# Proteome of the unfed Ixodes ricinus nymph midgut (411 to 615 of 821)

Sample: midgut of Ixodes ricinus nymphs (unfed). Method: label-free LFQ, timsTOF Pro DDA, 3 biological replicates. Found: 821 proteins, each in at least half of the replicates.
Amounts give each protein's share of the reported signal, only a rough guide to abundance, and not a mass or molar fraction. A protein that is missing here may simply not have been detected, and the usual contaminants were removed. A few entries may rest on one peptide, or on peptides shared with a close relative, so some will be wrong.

| Rank | Gene or accession | Protein | Amount (%) | Detected in |
| --- | --- | --- | --- | --- |
| 411 | JAP69179.1 | putative conserved plasma membrane protein, partial | 0.04 | 3/3 |
| 412 | Irseq_983497 | putative rab gtpase family 1 includes the protein ypt1 SAMPLES: mean_LFQ_UF_n-18, mean_LFQ_2D_n-19, mean_LFQ_FF_n-21, mean_LFQ_14AD_n-20, mean_LFQ_4wAD_n-20 | 0.04 | 3/3 |
| 413 | A0A0K8RHR0 | Glutamate dehydrogenase (NAD(P)(+)) | 0.04 | 3/3 |
| 414 | seqSigP-945427 | putative mucin - signalP detected - GPI anchored SAMPLES: mean_LFQ_UF_n-18, mean_LFQ_2D_n-20, mean_LFQ_FF_n-18, mean_LFQ_14AD_n-20, mean_LFQ_4wAD_n-19 | 0.039 | 3/3 |
| 415 | V5GES3 | Fumarylacetoacetase | 0.039 | 3/3 |
| 416 | V5HTM7 | Putative conserved secreted protein | 0.039 | 3/3 |
| 417 | JAP72710.1 | putative dihydrofolate reductase | 0.039 | 3/3 |
| 418 | JAP72924.1 | putative spermidine synthase | 0.039 | 3/3 |
| 419 | Irseq_1035574 | putative late endosomal/lysosomal adaptor mapk and mtor activator 1 rhipicephalus pulchellus SAMPLES: mean_LFQ_UF_n-18, mean_LFQ_2D_n-18, mean_LFQ_FF_n-18 | 0.039 | 3/3 |
| 420 | A0A147BLE5 | urocanate hydratase | 0.038 | 3/3 |
| 421 | Irseq_976160 | putative inactive selenide - probable fragment SAMPLES: mean_LFQ_UF_n-18, mean_LFQ_2D_n-20, mean_LFQ_FF_n-20, mean_LFQ_14AD_n-19, mean_LFQ_4wAD_n-19 | 0.038 | 3/3 |
| 422 | A0A147BGY7 | Putative lamin b receptor | 0.038 | 3/3 |
| 423 | JAP74897.1 | putative trna-binding protein | 0.038 | 3/3 |
| 424 | Irseq_679612 | putative mitochondrial import inner membrane translocase SAMPLES: mean_LFQ_UF_n-18, mean_LFQ_2D_n-18 | 0.038 | 3/3 |
| 425 | Irseq_1040183 | putative electron transfer flavoprotein ubiquinone oxidoreductase SAMPLES: mean_LFQ_UF_n-18, mean_LFQ_2D_n-18, mean_LFQ_FF_n-18 | 0.038 | 3/3 |
| 426 | JAP71931.1 | putative chaperonin complex component tcp-1 delta subunit cct4 | 0.037 | 3/3 |
| 427 | Irseq_974164 |  | 0.037 | 2/3 |
| 428 | Irseq_950071 | putative glycosyl transferase family 8 SAMPLES: mean_LFQ_UF_n-18, mean_LFQ_2D_n-19, mean_LFQ_FF_n-18, mean_LFQ_14AD_n-19, mean_LFQ_4wAD_n-19 | 0.037 | 3/3 |
| 429 | V5HX67 | Secretory carrier-associated membrane protein | 0.037 | 3/3 |
| 430 | V5IJP4 | Putative nuclease sensitive element-binding protein | 0.037 | 3/3 |
| 431 | JAP73985.1 | putative 60s ribosomal protein l14 | 0.037 | 3/3 |
| 432 | seqSigP-1195618 |  | 0.037 | 3/3 |
| 433 | V5HXA8 | 60S ribosomal protein L18 | 0.037 | 3/3 |
| 434 | Irseq_1047219 | putative microplusin SAMPLES: mean_LFQ_UF_n-18, mean_LFQ_2D_n-17 | 0.036 | 3/3 |
| 435 | Irseq_973033 | putative annexin - 13 OH-glycosylation sites - 13 NetOglyc sites SAMPLES: mean_LFQ_UF_n-18, mean_LFQ_2D_n-17, mean_LFQ_FF_n-18, mean_LFQ_4wAD_n-18 | 0.036 | 3/3 |
| 436 | JAP71022.1 | putative atp synthase-like protein | 0.036 | 2/3 |
| 437 | Irseq_1009641 | putative vitronectin receptor SAMPLES: mean_LFQ_UF_n-18 | 0.036 | 3/3 |
| 438 | A0A0K8R6Z2 | Putative enoyl-coa hydratase/isomerase | 0.036 | 3/3 |
| 439 | JAP70306.1 | putative ribosomal protein l19, partial | 0.036 | 3/3 |
| 440 | JAP73993.1 | putative 40s ribosomal protein s11 | 0.035 | 3/3 |
| 441 | JAP72426.1 | putative transcription factor nfat subunit nf45 | 0.035 | 3/3 |
| 442 | V5GNQ9 | Putative ml domain-containing protein | 0.035 | 3/3 |
| 443 | A0A0K8RPB1 | IDP | 0.035 | 3/3 |
| 444 | JAP72443.1 | putative ubiquinone oxidoreductase b17.2 subunit | 0.035 | 3/3 |
| 445 | Irseq_896004 | Conserved plasma membrane protein SAMPLES: mean_LFQ_UF_n-18, mean_LFQ_FF_n-19, mean_LFQ_14AD_n-18 | 0.035 | 3/3 |
| 446 | V5IJF2 | Uncharacterized protein | 0.035 | 3/3 |
| 447 | V5IFB4 | ATP synthase F1 subunit epsilon | 0.035 | 3/3 |
| 448 | V5HPD7 | Putative aaa+-type atpase | 0.035 | 3/3 |
| 449 | Irseq_967538 | putative eukaryotic translation initiation factor 4h SAMPLES: mean_LFQ_UF_n-18, mean_LFQ_2D_n-18, mean_LFQ_FF_n-17, mean_LFQ_14AD_n-18 | 0.035 | 3/3 |
| 450 | Irseq_1019059 | putative histone h2b SAMPLES: mean_LFQ_UF_n-18 | 0.034 | 3/3 |
| 451 | Irseq_915906 | putative eukaryotic translation initiation factor 3 subunit d SAMPLES: mean_LFQ_UF_n-18, mean_LFQ_2D_n-20, mean_LFQ_FF_n-19 | 0.034 | 3/3 |
| 452 | V5HQ03 | Putative furin-like protease 2 | 0.034 | 3/3 |
| 453 | A0A0K8RMJ2 | Putative til domain protein | 0.034 | 3/3 |
| 454 | V5HPG4 | Putative alanine aminotransferase | 0.034 | 3/3 |
| 455 | JAP72481.1 | putative 3-hydroxyacyl-coa dehydrogenase | 0.034 | 3/3 |
| 456 | JAP75744.1 | putative mitochondrial translation elongation factor ef-tsmt | 0.034 | 3/3 |
| 457 | seqSigP-793293 | putative succinate dehydrogenase SAMPLES: mean_LFQ_UF_n-18, mean_LFQ_2D_n-19, mean_LFQ_FF_n-19, mean_LFQ_14AD_n-17, mean_LFQ_4wAD_n-17 | 0.034 | 3/3 |
| 458 | JAP70560.1 | putative cell adhesion molecule, partial | 0.034 | 3/3 |
| 459 | A0A0K8RNX9 | Putative ml domain protein | 0.034 | 3/3 |
| 460 | Irseq_632830 | putative poly SAMPLES: mean_LFQ_UF_n-18, mean_LFQ_2D_n-19, mean_LFQ_FF_n-18 | 0.034 | 3/3 |
| 461 | JAB74987.1 | putative villin headpiece vhp domain-containing protein, partial | 0.033 | 3/3 |
| 462 | A0A0K8R380 | Putative head-elevated expression protein | 0.033 | 3/3 |
| 463 | V5I160 | 26S proteasome non-ATPase regulatory subunit 1 | 0.033 | 3/3 |
| 464 | A0A6B0VAH3 | Reticulon-like protein | 0.033 | 3/3 |
| 465 | A0A0K8RNR6 | 40S ribosomal protein S15 | 0.033 | 3/3 |
| 466 | rpl13A | 60S ribosomal protein L13a | 0.033 | 3/3 |
| 467 | Irseq_1006052 | putative rna-binding protein la SAMPLES: mean_LFQ_UF_n-18, mean_LFQ_2D_n-19, mean_LFQ_FF_n-19, mean_LFQ_14AD_n-18, mean_LFQ_4wAD_n-18 | 0.033 | 3/3 |
| 468 | V5H7X7 | Putative trna-specific adenosine deaminase 1 | 0.032 | 3/3 |
| 469 | JAP70772.1 | putative calponin | 0.032 | 3/3 |
| 470 | A0A090XD60 | Alkaline phosphatase | 0.032 | 3/3 |
| 471 | A0A0K8RMQ6 | Putative gamma-interferon inducible lysosomal thiol reductase | 0.032 | 3/3 |
| 472 | JAP71407.1 | putative sorbin and sh3 domain-containing protein, partial | 0.032 | 3/3 |
| 473 | JAP74045.1 | putative p8 nuclear protein | 0.032 | 3/3 |
| 474 | JAP71131.1 | putative synaptic vesicle membrane protein vat-1 log-like isoform x1 | 0.032 | 3/3 |
| 475 | V5HBQ1 | Putative adp-ribosylglycohydrolase posttranslational modification | 0.032 | 3/3 |
| 476 | Irseq_1033263 |  | 0.031 | 3/3 |
| 477 | JAP70825.1 | putative microtubule-actin cross-linking factor 1 isoform x9, partial | 0.031 | 3/3 |
| 478 | JAP72811.1 | putative glucosamine-6-phosphate isomerase | 0.031 | 3/3 |
| 479 | A0A0K8RHT1 | Putative transcription factor | 0.031 | 3/3 |
| 480 | V5HJ06 | 26S proteasome non-ATPase regulatory subunit 4 | 0.031 | 3/3 |
| 481 | A0A0K8RKH1 | Sepiapterin reductase | 0.031 | 3/3 |
| 482 | Irseq_995040 | putative phosphoglycerate kinase SAMPLES: mean_LFQ_UF_n-18, mean_LFQ_2D_n-18, mean_LFQ_FF_n-20, mean_LFQ_14AD_n-19, mean_LFQ_4wAD_n-19 | 0.031 | 3/3 |
| 483 | JAP70299.1 | putative proteasome assembly chaperone | 0.031 | 3/3 |
| 484 | JAP69282.1 | putative prolyl endopeptidase | 0.03 | 3/3 |
| 485 | Irseq_690542 | putative proteasome beta type-7 subunit SAMPLES: mean_LFQ_UF_n-18, mean_LFQ_2D_n-18, mean_LFQ_FF_n-17, mean_LFQ_4wAD_n-18 | 0.03 | 3/3 |
| 486 | JAP73014.1 | putative glycogen phosphorylase | 0.03 | 3/3 |
| 487 | seqSigP-1008168 | putative cysteinyl peptidase - signalP detected SAMPLES: mean_LFQ_UF_n-18 | 0.03 | 3/3 |
| 488 | Irseq_1239737 | putative ribose-phosphate pyrophosphokinase SAMPLES: mean_LFQ_UF_n-18, mean_LFQ_2D_n-19, mean_LFQ_FF_n-20, mean_LFQ_14AD_n-19, mean_LFQ_4wAD_n-19 | 0.03 | 3/3 |
| 489 | A0A0K8RA40 | 60S ribosomal protein L28 | 0.03 | 3/3 |
| 490 | Irseq_843373 | putative influenza virus ns1a-binding protein SAMPLES: mean_LFQ_UF_n-18, mean_LFQ_2D_n-19, mean_LFQ_FF_n-21, mean_LFQ_14AD_n-19, mean_LFQ_4wAD_n-19 | 0.03 | 3/3 |
| 491 | V5HNM3 | ATP synthase-coupling factor 6, mitochondrial | 0.03 | 3/3 |
| 492 | A0A0K8RKF6 | 40S ribosomal protein S3a | 0.03 | 3/3 |
| 493 | A0A0K8RKT7 | Glutathione transferase | 0.03 | 2/3 |
| 494 | A0A0K8RMB6 | Putative prefoldin subunit 1 | 0.03 | 3/3 |
| 495 | A0A131Y8P5 | Uncharacterized protein | 0.029 | 3/3 |
| 496 | A0A0K8RBC3 | 60S ribosomal protein L40 | 0.029 | 3/3 |
| 497 | V5HW66 | eIF-4F 25 kDa subunit | 0.029 | 3/3 |
| 498 | JAB69356.1 | hypothetical protein | 0.029 | 2/3 |
| 499 | Irseq_931679 | putative malate dehydrogenase dermacentor reticulatus SAMPLES: mean_LFQ_UF_n-18, mean_LFQ_2D_n-19, mean_LFQ_FF_n-19, mean_LFQ_14AD_n-18 | 0.029 | 3/3 |
| 500 | JAP70742.1 | putative alternative splicing factor, partial | 0.029 | 3/3 |
| 501 | V5HBD3 | Putative gamma-interferon inducible lysosomal thiol reductase | 0.029 | 3/3 |
| 502 | V5IFI8 | Calsequestrin | 0.029 | 3/3 |
| 503 | JAP75591.1 | putative signal transduction protein p25, partial | 0.029 | 3/3 |
| 504 | JAP72537.1 | putative nucleic acid-binding protein | 0.029 | 3/3 |
| 505 | A0A0K8R3G6 | 60S ribosomal protein L35a | 0.029 | 3/3 |
| 506 | JAP75129.1 | putative conserved secreted protein precursor, partial | 0.029 | 3/3 |
| 507 | A0A0K8R368 | NADH dehydrogenase | 0.029 | 3/3 |
| 508 | A0A0K8R5J2 | Putative dna-bridging protein baf | 0.028 | 3/3 |
| 509 | JAP73942.1 | putative secreted protein, partial | 0.028 | 3/3 |
| 510 | JAP69226.1 | putative serine/arginine-rich splicing factor 4 | 0.028 | 3/3 |
| 511 | JAP70808.1 | putative peritrophic membrane chitin binding protein | 0.028 | 3/3 |
| 512 | JAP73312.1 | putative rna polymerase sigma factor | 0.028 | 3/3 |
| 513 | V5I0K6 | Putative salivary secreted peptide | 0.028 | 2/3 |
| 514 | Irseq_1170397 | putative nucleolar protein 58 SAMPLES: mean_LFQ_UF_n-18 | 0.028 | 3/3 |
| 515 | A0A147BU13 | Mitogen-activated protein kinase | 0.028 | 3/3 |
| 516 | Irseq_640966 | putative splicing factor arginine/serine-rich 10 transformer 2 SAMPLES: mean_LFQ_UF_n-18, mean_LFQ_2D_n-18, mean_LFQ_FF_n-17 | 0.028 | 3/3 |
| 517 | A0A0K8R7S4 | Putative troponin i | 0.028 | 3/3 |
| 518 | JAP69194.1 | putative formimidoyltransferase-cyclodeaminase | 0.028 | 3/3 |
| 519 | Irseq_782799 | putative myosin regulatory light chain SAMPLES: mean_LFQ_UF_n-19 | 0.028 | 2/3 |
| 520 | Irseq_995874 | putative aspartate aminotransferase/glutamic oxaloacetic transaminase aat2/got1 SAMPLES: mean_LFQ_UF_n-18, mean_LFQ_FF_n-19, mean_LFQ_4wAD_n-18 | 0.028 | 3/3 |
| 521 | A0A0K8R3L8 | Phosphoglycerate mutase (2,3-diphosphoglycerate-independent) | 0.027 | 3/3 |
| 522 | JAP70806.1 | putative chymotrypsin-c precursor, partial | 0.027 | 2/3 |
| 523 | V5HV71 | Putative neural cell adhesion molecule l1 | 0.027 | 2/3 |
| 524 | Irseq_755330 | putative aldehyde dehydrogenase family SAMPLES: mean_LFQ_UF_n-18, mean_LFQ_2D_n-18, mean_LFQ_FF_n-18 | 0.027 | 3/3 |
| 525 | V5IFD0 | Putative quinone oxidoreductase | 0.027 | 3/3 |
| 526 | Irseq_975431 | putative very long chain acyl-coa dehydrogenase SAMPLES: mean_LFQ_UF_n-18, mean_LFQ_2D_n-18 | 0.027 | 3/3 |
| 527 | A0A0K8R3H6 | ATP synthase subunit alpha | 0.027 | 3/3 |
| 528 | V5IGE9 | Putative licpodalin-4 1 lipocalin | 0.027 | 2/3 |
| 529 | V5HQ08 | Putative programmed cell death protein | 0.027 | 3/3 |
| 530 | JAP72398.1 | putative fkbp-type peptidyl-prolyl cis-trans isomerase | 0.027 | 3/3 |
| 531 | Irseq_679955 | putative protein - signalP detected - 4 predicted membrane helices SAMPLES: mean_LFQ_UF_n-19 | 0.027 | 2/3 |
| 532 | V5I4G3 | Putative fragile x mental retardation syndrome-related protein 1 log b | 0.026 | 3/3 |
| 533 | Irseq_1056876 | putative acyl-coa synthetase SAMPLES: mean_LFQ_UF_n-18 | 0.026 | 3/3 |
| 534 | A0A131Y0F2 | Glycerol-3-phosphate dehydrogenase | 0.026 | 3/3 |
| 535 | JAP75317.1 | putative ubiquitin c-terminal hydrolase uchl1 | 0.026 | 3/3 |
| 536 | Irseq_1194552 | putative 20s proteasome SAMPLES: mean_LFQ_UF_n-18, mean_LFQ_FF_n-18 | 0.026 | 3/3 |
| 537 | V5ICT5 | Putative conserved secreted protein | 0.026 | 3/3 |
| 538 | V5IFI4 | Putative syntenin-1 | 0.026 | 3/3 |
| 539 | JAP75484.1 | putative transcription factor a mitochondrial, partial | 0.026 | 3/3 |
| 540 | Irseq_659350 | putative high mobility group protein b1 SAMPLES: mean_LFQ_UF_n-18, mean_LFQ_2D_n-17, mean_LFQ_4wAD_n-17 | 0.026 | 3/3 |
| 541 | JAP71882.1 | putative translation factor | 0.025 | 3/3 |
| 542 | JAP71180.1 | putative elongation factor-1 gamma | 0.025 | 3/3 |
| 543 | V5HSI0 | Putative farnesoic acid o-methyltransferase | 0.025 | 3/3 |
| 544 | Irseq_655487 | putative methanethiol oxidase SAMPLES: mean_LFQ_UF_n-18, mean_LFQ_2D_n-20, mean_LFQ_FF_n-19, mean_LFQ_14AD_n-19, mean_LFQ_4wAD_n-19 | 0.025 | 2/3 |
| 545 | JAP74001.1 | putative ribosomal protein l22 | 0.025 | 3/3 |
| 546 | Irseq_702340 | putative ribosome bioproteinis protein SAMPLES: mean_LFQ_UF_n-18 | 0.025 | 3/3 |
| 547 | Irseq_944276 | putative multifunctional methyltransferase subunit trm112-like protein SAMPLES: mean_LFQ_UF_n-18, mean_LFQ_2D_n-18 | 0.025 | 3/3 |
| 548 | Irseq_740791 | putative glutamate-trna ligase SAMPLES: mean_LFQ_UF_n-18, mean_LFQ_2D_n-17, mean_LFQ_FF_n-18 | 0.025 | 3/3 |
| 549 | Irseq_967707 | putative acylpyruvase fahd1 - probable fragment SAMPLES: mean_LFQ_UF_n-18, mean_LFQ_2D_n-17, mean_LFQ_FF_n-17 | 0.025 | 3/3 |
| 550 | V5HE64 | Twinfilin | 0.025 | 3/3 |
| 551 | A0A0K8RD14 | Putative nucleosome assembly protein nap-1 | 0.025 | 3/3 |
| 552 | A0A0K8RE08 | Isocitrate dehydrogenase | 0.025 | 3/3 |
| 553 | A0A147BQC3 | Putative chymotrypsin-elastase inhibitor ixodidin | 0.025 | 3/3 |
| 554 | Irseq_881498 | putative peroxisomal 3-ketoacyl-coa-thiolase SAMPLES: mean_LFQ_UF_n-18, mean_LFQ_2D_n-17, mean_LFQ_FF_n-18, mean_LFQ_4wAD_n-17 | 0.025 | 3/3 |
| 555 | V5I225 | Putative z band alternatively spliced pdz-motif protein 66 | 0.025 | 3/3 |
| 556 | A0A0K8RBF5 | Prefoldin subunit 4 | 0.024 | 2/3 |
| 557 | A0A0K8RGG2 | Heat shock protein 83 | 0.024 | 3/3 |
| 558 | Irseq_631496 |  | 0.024 | 3/3 |
| 559 | Irseq_811131 | putative sorting nexin snx6/tfaf2 SAMPLES: mean_LFQ_UF_n-18, mean_LFQ_2D_n-21, mean_LFQ_FF_n-21, mean_LFQ_14AD_n-19, mean_LFQ_4wAD_n-19 | 0.024 | 3/3 |
| 560 | Irseq_686704 | putative dihydropteridine reductase dhpr/qdpr SAMPLES: mean_LFQ_UF_n-18, mean_LFQ_FF_n-20, mean_LFQ_14AD_n-20, mean_LFQ_4wAD_n-20 | 0.024 | 2/3 |
| 561 | Irseq_630624 | putative acyl-coa synthetase - signalP detected SAMPLES: mean_LFQ_UF_n-18, mean_LFQ_FF_n-19, mean_LFQ_14AD_n-16 | 0.024 | 3/3 |
| 562 | Irseq_699561 | putative succinyl-coa synthetase SAMPLES: mean_LFQ_UF_n-18, mean_LFQ_FF_n-17 | 0.024 | 3/3 |
| 563 | V5HKQ3 | Pyruvate dehydrogenase E1 component subunit beta | 0.024 | 3/3 |
| 564 | Irseq_1024096 | putative o-methyltransferase SAMPLES: mean_LFQ_UF_n-18, mean_LFQ_FF_n-18, mean_LFQ_4wAD_n-18 | 0.024 | 3/3 |
| 565 | Irseq_780151 | putative eukaryotic SAMPLES: mean_LFQ_UF_n-18, mean_LFQ_FF_n-18 | 0.024 | 2/3 |
| 566 | A0A131Y676 | Putative salivary selenoprotein | 0.024 | 3/3 |
| 567 | A0A0K8R7Q8 | Uncharacterized protein | 0.024 | 3/3 |
| 568 | A0A147BX28 | Lysine ketoglutarate reductase | 0.024 | 3/3 |
| 569 | JAB69281.1 | putative receptor accessory protein 5 | 0.024 | 3/3 |
| 570 | Irseq_892576 |  | 0.024 | 3/3 |
| 571 | JAP73074.1 | putative calcyclin-binding protein cacybp, partial | 0.024 | 3/3 |
| 572 | V5HDZ8 | Putative mitochondrial/plastidial beta-ketoacyl-acp reductase | 0.024 | 3/3 |
| 573 | A0A0K8RI01 | Putative salivary cystatin | 0.023 | 2/3 |
| 574 | Irseq_1009453 | putative epidermal growth factor receptor kinase substrate SAMPLES: mean_LFQ_UF_n-18, mean_LFQ_2D_n-19, mean_LFQ_FF_n-19 | 0.023 | 3/3 |
| 575 | V5HIY1 | Glutamate synthase (NADPH) | 0.023 | 3/3 |
| 576 | A0A6B0V618 | Putative heat shock-related protein | 0.023 | 3/3 |
| 577 | A0A0K8RCL8 | Ribosomal protein L37 | 0.023 | 3/3 |
| 578 | JAP73916.1 | putative ribosomal protein l31 | 0.023 | 3/3 |
| 579 | JAP70680.1 | putative ubiquinol cytochrome c reductase subunit rip1 | 0.023 | 3/3 |
| 580 | Irseq_879605 | putative camp-dependent protein kinase type i regulatory subunit isoform 1 SAMPLES: mean_LFQ_UF_n-18, mean_LFQ_2D_n-17 | 0.023 | 3/3 |
| 581 | A0A0K8RNI1 | Dehydrogenase | 0.023 | 3/3 |
| 582 | V5I095 | Adenosylhomocysteinase | 0.022 | 3/3 |
| 583 | V5I5P9 | Putative stretch regulated skeletal muscle protein | 0.022 | 3/3 |
| 584 | V5HHZ2 | Putative lipid storage | 0.022 | 3/3 |
| 585 | JAP69966.1 | putative eukaryotic translation initiation factor 4 gamma, partial | 0.022 | 3/3 |
| 586 | A0A090XAP8 | Putative leucine-rich acidic nuclear protein | 0.022 | 3/3 |
| 587 | seqSigP-908794 |  | 0.022 | 3/3 |
| 588 | A0A0K8RH49 | Putative cuticle protein | 0.022 | 3/3 |
| 589 | V5HDN5 | Putative gamma-butyrobetaine2-oxoglutarate dioxygenase | 0.022 | 3/3 |
| 590 | JAB81290.1 | putative swelling dependent chloride channel | 0.021 | 2/3 |
| 591 | A0A147BW54 | Putative transformation upregulated nuclear protein | 0.021 | 3/3 |
| 592 | JAP70307.1 | putative ribosome maturation protein sbds | 0.021 | 3/3 |
| 593 | A0A6B0VH89 | HECT-type E3 ubiquitin transferase | 0.021 | 3/3 |
| 594 | A0A147BH31 | Nucleoprotein TPR | 0.021 | 3/3 |
| 595 | V5H8F2 | Malate dehydrogenase | 0.021 | 3/3 |
| 596 | JAP71130.1 | putative sulfotransferase | 0.02 | 3/3 |
| 597 | JAP74654.1 | putative secreted protein precursor, partial | 0.02 | 3/3 |
| 598 | V5H8C4 | EGF-like domain-containing protein | 0.02 | 2/3 |
| 599 | Irseq_848240 |  | 0.02 | 3/3 |
| 600 | Irseq_897267 | putative vesicle coat complex copii SAMPLES: mean_LFQ_UF_n-18, mean_LFQ_2D_n-19, mean_LFQ_FF_n-18 | 0.02 | 3/3 |
| 601 | A0A0K8RQN0 | Putative delta-1-pyrroline-5-carboxylate dehydrogenase | 0.02 | 3/3 |
| 602 | JAP75309.1 | putative secreted and surface protein, partial | 0.02 | 3/3 |
| 603 | V5GWT5 | Protein CDV3 homolog | 0.02 | 3/3 |
| 604 | Irseq_908423 | putative ca2+-binding actin-bundling protein spectrin - probable fragment SAMPLES: mean_LFQ_UF_n-18, mean_LFQ_2D_n-17, mean_LFQ_FF_n-19, mean_LFQ_4wAD_n-18 | 0.02 | 3/3 |
| 605 | A0A6B0VC67 | Putative heteroproteinous nuclear ribonucleoprotein r rrm superfamily | 0.02 | 3/3 |
| 606 | Irseq_836904 | putative protein SAMPLES: mean_LFQ_UF_n-18 | 0.02 | 3/3 |
| 607 | Irseq_1002968 | putative zeta-crystallin with nadp-dependent quinone reductase activity SAMPLES: mean_LFQ_UF_n-18, mean_LFQ_FF_n-16, mean_LFQ_14AD_n-17, mean_LFQ_4wAD_n-17 | 0.02 | 3/3 |
| 608 | V5I0H8 | Putative sulfotransferase | 0.02 | 3/3 |
| 609 | V5I3G6 | Putative 60s ribosomal protein | 0.02 | 2/3 |
| 610 | Irseq_662056 | putative splicing factor sc35 SAMPLES: mean_LFQ_UF_n-18, mean_LFQ_2D_n-19, mean_LFQ_FF_n-18 | 0.02 | 2/3 |
| 611 | A0A147BUF1 | Putative ubiquitin-like protein regulator of apoptosis | 0.019 | 3/3 |
| 612 | Irseq_1088767 | putative ribosomal protein SAMPLES: mean_LFQ_UF_n-17, mean_LFQ_2D_n-18 | 0.019 | 3/3 |
| 613 | JAP69391.1 | putative academ-2 adi, partial | 0.019 | 3/3 |
| 614 | JAP71179.1 | putative misexpression suppressor of ksr | 0.019 | 3/3 |
| 615 | V5HEC9 | Putative 2-oxoglutarate dehydrogenase e1 subunit | 0.019 | 2/3 |